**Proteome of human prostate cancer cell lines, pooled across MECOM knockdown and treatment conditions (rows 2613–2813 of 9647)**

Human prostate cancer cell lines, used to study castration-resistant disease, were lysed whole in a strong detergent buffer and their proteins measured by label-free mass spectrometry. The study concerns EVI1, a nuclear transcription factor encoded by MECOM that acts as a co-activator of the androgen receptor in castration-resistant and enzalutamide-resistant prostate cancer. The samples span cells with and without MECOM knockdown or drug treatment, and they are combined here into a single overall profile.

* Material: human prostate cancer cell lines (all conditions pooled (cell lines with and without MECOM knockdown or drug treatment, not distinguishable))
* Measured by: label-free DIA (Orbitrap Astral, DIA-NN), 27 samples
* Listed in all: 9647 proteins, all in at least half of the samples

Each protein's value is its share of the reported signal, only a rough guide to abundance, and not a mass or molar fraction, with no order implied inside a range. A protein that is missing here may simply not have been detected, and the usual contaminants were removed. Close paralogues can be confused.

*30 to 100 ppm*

| gene | name |
| --- | --- |
| AFG2A | ATPase family gene 2 protein homolog A |
| AGO2 | Protein argonaute-2 |
| AK6 | Adenylate kinase isoenzyme 6 |
| AKAP8L | A-kinase anchor protein 8-like |
| ALDH1L2 | Mitochondrial 10-formyltetrahydrofolate dehydrogenase |
| ANKRD17 | Ankyrin repeat domain-containing protein 17 |
| AP1M1 | AP-1 complex subunit mu-1 |
| APPL1 | DCC-interacting protein 13-alpha |
| ARAP1 | Arf-GAP with Rho-GAP domain, ANK repeat and PH domain-containing protein 1 |
| ARFGAP1 | ADP-ribosylation factor GTPase-activating protein 1 |
| ARHGAP17 | Rho GTPase-activating protein 17 |
| ASMTL | Probable bifunctional dTTP/UTP pyrophosphatase/methyltransferase protein |
| ASPSCR1 | Tether containing UBX domain for GLUT4 |
| ATAD2 | ATPase family AAA domain-containing protein 2 |
| ATP13A1 | Endoplasmic reticulum transmembrane helix translocase |
| AUH | Methylglutaconyl-CoA hydratase, mitochondrial |
| BCS1L | Mitochondrial chaperone BCS1 |
| CARM1 | Histone-arginine methyltransferase CARM1 |
| CCDC12 | Coiled-coil domain-containing protein 12 |
| CCDC14 | Coiled-coil domain-containing protein 14 |
| CCNB2 | G2/mitotic-specific cyclin-B2 |
| CD59 | CD59 glycoprotein |
| CDK4 | Cyclin-dependent kinase 4 |
| CENPV | Centromere protein V |
| CEP43 | Centrosomal protein 43 |
| CETN2 | Centrin-2 |
| CHD8 | Chromodomain-helicase-DNA-binding protein 8 |
| CHP1 | Calcineurin B homologous protein 1 |
| CMSS1 | Protein CMSS1 |
| CNP | 2',3'-cyclic-nucleotide 3'-phosphodiesterase |
| CPD | Carboxypeptidase D |
| CPSF2 | Cleavage and polyadenylation specificity factor subunit 2 |
| CROT | Peroxisomal carnitine O-octanoyltransferase |
| CRYBG1 | Beta/gamma crystallin domain-containing protein 1 |
| CTPS2 | CTP synthase 2 |
| CUL1 | Cullin-1 |
| DDX20 | Probable ATP-dependent RNA helicase DDX20 |
| DDX49 | Probable ATP-dependent RNA helicase DDX49 |
| DERPC | Decreased expression in renal and prostate cancer protein |
| DIABLO | Diablo IAP-binding mitochondrial protein |
| DNAJC10 | DnaJ homolog subfamily C member 10 |
| DTD1 | D-aminoacyl-tRNA deacylase 1 |
| EIF1 | Eukaryotic translation initiation factor 1 |
| EMC2 | ER membrane protein complex subunit 2 |
| EPPK1 | Epiplakin |
| ERI3 | ERI1 exoribonuclease 3 |
| EXOSC9 | Exosome complex component RRP45 |
| FANCI | Fanconi anemia group I protein |
| FBXO22 | F-box only protein 22 |
| FKBP9 | Peptidyl-prolyl cis-trans isomerase FKBP9 |
| FN3KRP | Ketosamine-3-kinase |
| GABARAPL2 | Gamma-aminobutyric acid receptor-associated protein-like 2 |
| GAPVD1 | GTPase-activating protein and VPS9 domain-containing protein 1 |
| GEMIN5 | Gem-associated protein 5 |
| GINS3 | DNA replication complex GINS protein PSF3 |
| GINS4 | DNA replication complex GINS protein SLD5 |
| GLYR1 | Cytokine-like nuclear factor N-PAC |
| GMPR2 | GMP reductase 2 |
| GRB10 | Growth factor receptor-bound protein 10 |
| GTF3C4 | General transcription factor 3C polypeptide 4 |
| GTPBP10 | GTP-binding protein 10 |
| GUK1 | Guanylate kinase |
| GUSB | Beta-glucuronidase |
| GYS1 | Glycogen [starch] synthase, muscle |
| HARS2 | Histidine--tRNA ligase, mitochondrial |
| HELLS | Lymphoid-specific helicase |
| HIKESHI | Protein Hikeshi |
| HIPK3 | Homeodomain-interacting protein kinase 3 |
| HLA-C | HLA class I histocompatibility antigen, C alpha chain |
| HMGN4 | High mobility group nucleosome-binding domain-containing protein 4 |
| HSPA13 | Heat shock 70 kDa protein 13 |
| INTS11 | Integrator complex subunit 11 |
| IRF2BP1 | Interferon regulatory factor 2-binding protein 1 |
| KDM2A | Lysine-specific demethylase 2A |
| KDM3B | Lysine-specific demethylase 3B |
| KGD4 | Alpha-ketoglutarate dehydrogenase component 4 |
| KIF1A | Kinesin-like protein KIF1A |
| KIF2C | Kinesin-like protein KIF2C |
| L2HGDH | L-2-hydroxyglutarate dehydrogenase, mitochondrial |
| LLGL2 | LLGL scribble cell polarity complex component 2 |
| LPP | Lipoma-preferred partner |
| LRWD1 | Leucine-rich repeat and WD repeat-containing protein 1 |
| LZIC | Protein LZIC |
| MAIP1 | m-AAA protease-interacting protein 1, mitochondrial |
| MBD2 | Methyl-CpG-binding domain protein 2 |
| MBOAT7 | Membrane-bound acylglycerophosphatidylinositol O-acyltransferase MBOAT7 |
| MCAT | Malonyl-CoA-acyl carrier protein transacylase, mitochondrial |
| MCCC1 | Methylcrotonoyl-CoA carboxylase subunit alpha, mitochondrial |
| MED1 | Mediator of RNA polymerase II transcription subunit 1 |
| MOV10 | Helicase MOV-10 |
| MRM3 | rRNA methyltransferase 3, mitochondrial |
| MRPL48 | Large ribosomal subunit protein mL48 |
| MRPL55 | Large ribosomal subunit protein mL55 |
| MRPS14 | Small ribosomal subunit protein uS14m |
| MTX2 | Metaxin-2 |
| MVK | Mevalonate kinase |
| NCAPG | Condensin complex subunit 3 |
| NDUFA5 | NADH dehydrogenase [ubiquinone] 1 alpha subcomplex subunit 5 |
| NDUFA7 | NADH dehydrogenase [ubiquinone] 1 alpha subcomplex subunit 7 |
| NELFCD | Negative elongation factor C/D |
| NFKB1 | Nuclear factor NF-kappa-B p105 subunit |
| NFS1 | Cysteine desulfurase |
| NIFK | MKI67 FHA domain-interacting nucleolar phosphoprotein |
| NOL3 | Nucleolar protein 3 |
| NOM1 | Nucleolar MIF4G domain-containing protein 1 |
| NOP9 | Nucleolar protein 9 |
| OGFR | Opioid growth factor receptor |
| OSGEPL1 | tRNA N6-adenosine threonylcarbamoyltransferase, mitochondrial |
| OTUD6B | Deubiquitinase OTUD6B |
| PACSIN1 | Protein kinase C and casein kinase substrate in neurons protein 1 |
| PDCL3 | Phosducin-like protein 3 |
| PFDN4 | Prefoldin subunit 4 |
| PHF23 | PHD finger protein 23 |
| PHIP | PH-interacting protein |
| PHPT1 | 14 kDa phosphohistidine phosphatase |
| PHYKPL | 5-phosphohydroxy-L-lysine phospho-lyase |
| PLCG1 | 1-phosphatidylinositol 4,5-bisphosphate phosphodiesterase gamma-1 |
| PLXNB2 | Plexin-B2 |
| POGLUT1 | Protein O-glucosyltransferase 1 |
| POLR1E | DNA-directed RNA polymerase I subunit RPA49 |
| POP7 | Ribonuclease P protein subunit p20 |
| PPCS | Phosphopantothenate--cysteine ligase |
| PPP1R10 | Serine/threonine-protein phosphatase 1 regulatory subunit 10 |
| PPP1R2 | Protein phosphatase inhibitor 2 |
| PPP4C | Serine/threonine-protein phosphatase 4 catalytic subunit |
| PPP6R3 | Serine/threonine-protein phosphatase 6 regulatory subunit 3 |
| PRIM1 | DNA primase small subunit |
| PRKAG1 | 5'-AMP-activated protein kinase subunit gamma-1 |
| PRKCI | Protein kinase C iota type |
| PRMT3 | Protein arginine N-methyltransferase 3 |
| PRPF38A | Pre-mRNA-splicing factor 38A |
| PRXL2A | Peroxiredoxin-like 2A |
| PTGFRN | Prostaglandin F2 receptor negative regulator |
| PURB | Transcriptional regulator protein Pur-beta |
| QRICH1 | Transcriptional regulator QRICH1 |
| RAC3 | Ras-related C3 botulinum toxin substrate 3 |
| RAF1 | RAF proto-oncogene serine/threonine-protein kinase |
| RAVER1 | Ribonucleoprotein PTB-binding 1 |
| RB1 | Retinoblastoma-associated protein |
| RBM12B | RNA-binding protein 12B |
| RBM33 | RNA-binding protein 33 |
| RCL1 | RNA 3'-terminal phosphate cyclase-like protein |
| RCOR1 | REST corepressor 1 |
| REEP5 | Receptor expression-enhancing protein 5 |
| RELA | Transcription factor p65 |
| RIDA | 2-iminobutanoate/2-iminopropanoate deaminase |
| RIOX2 | Ribosomal oxygenase 2 |
| RNF40 | E3 ubiquitin-protein ligase BRE1B |
| RPF1 | Ribosome production factor 1 |
| RPS19BP1 | Active regulator of SIRT1 |
| RTKN | Rhotekin |
| SCAF8 | SR-related and CTD-associated factor 8 |
| SEC24B | Protein transport protein Sec24B |
| SLC1A4 | Neutral amino acid transporter A |
| SLC27A4 | Long-chain fatty acid transport protein 4 |
| SLC2A1 | Solute carrier family 2, facilitated glucose transporter member 1 |
| SLC39A10 | Zinc transporter ZIP10 |
| SMAD2 | Mothers against decapentaplegic homolog 2 |
| SMPDL3B | Acid sphingomyelinase-like phosphodiesterase 3b |
| SQSTM1 | Sequestosome-1 |
| SSX2 | Protein SSX2 |
| STOM | Stomatin |
| STRN | Striatin |
| SUOX | Sulfite oxidase, mitochondrial |
| SUZ12 | Polycomb protein SUZ12 |
| SYNJ2BP | Synaptojanin-2-binding protein |
| TAB1 | TGF-beta-activated kinase 1 and MAP3K7-binding protein 1 |
| TBC1D10B | TBC1 domain family member 10B |
| TBL1XR1 | F-box-like/WD repeat-containing protein TBL1XR1 |
| TDG | G/T mismatch-specific thymine DNA glycosylase |
| TFB2M | Dimethyladenosine transferase 2, mitochondrial |
| TIMM8B | Mitochondrial import inner membrane translocase subunit Tim8 B |
| TMA16 | Translation machinery-associated protein 16 |
| TMED1 | Transmembrane emp24 domain-containing protein 1 |
| TMEM214 | Transmembrane protein 214 |
| TRMT5 | tRNA (guanine(37)-N(1))-methyltransferase |
| TRMT6 | tRNA (adenine(58)-N(1))-methyltransferase non-catalytic subunit TRM6 |
| TSEN34 | tRNA-splicing endonuclease subunit Sen34 |
| TTC9C | Tetratricopeptide repeat protein 9C |
| TYMP | Thymidine phosphorylase |
| UBAP1 | Ubiquitin-associated protein 1 |
| UBE2G2 | Ubiquitin-conjugating enzyme E2 G2 |
| UBE2H | Ubiquitin-conjugating enzyme E2 H |
| UBE3C | Ubiquitin-protein ligase E3C |
| UBL4A | Ubiquitin-like protein 4A |
| URB1 | Nucleolar pre-ribosomal-associated protein 1 |
| USP13 | Ubiquitin carboxyl-terminal hydrolase 13 |
| USP15 | Ubiquitin carboxyl-terminal hydrolase 15 |
| USP47 | Ubiquitin carboxyl-terminal hydrolase 47 |
| USP8 | Ubiquitin carboxyl-terminal hydrolase 8 |
| UTP14A | U3 small nucleolar RNA-associated protein 14 homolog A |
| UTP20 | Small subunit processome component 20 homolog |
| UTP4 | U3 small nucleolar RNA-associated protein 4 homolog |
| VPS26B | Vacuolar protein sorting-associated protein 26B |
| WDR74 | WD repeat-containing protein 74 |
| YIPF3 | Protein YIPF3 |
| ZFP91 | E3 ubiquitin-protein ligase ZFP91 |
| ZNF622 | Cytoplasmic 60S subunit biogenesis factor ZNF622 |
| ZNF888 | Zinc finger protein 888 |
| ZPR1 | Zinc finger protein ZPR1 |
| ZW10 | Centromere/kinetochore protein zw10 homolog |